# RHTO_06633 Ribosomal large subunit assembly and maintenance-related protein in Rhodotorula toruloides [M7X3A0]

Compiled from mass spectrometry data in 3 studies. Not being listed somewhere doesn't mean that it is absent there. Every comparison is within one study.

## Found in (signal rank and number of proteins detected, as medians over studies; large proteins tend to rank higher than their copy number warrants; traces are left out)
  cultured cells; #1200 of 2800 (3 studies, 730 to 1300)

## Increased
  Rhodotorula toruloides cells grown on xylose in batch bioreactors | 168 h late stationary phase vs 48 h exponential phase | 1.7-fold (n=3)

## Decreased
  Rhodotorula toruloides CBS 14 cells grown in batch bioreactor cultures under nitrogen limitation | xylose vs glucose as sole carbon source | 1.7-fold (n=3)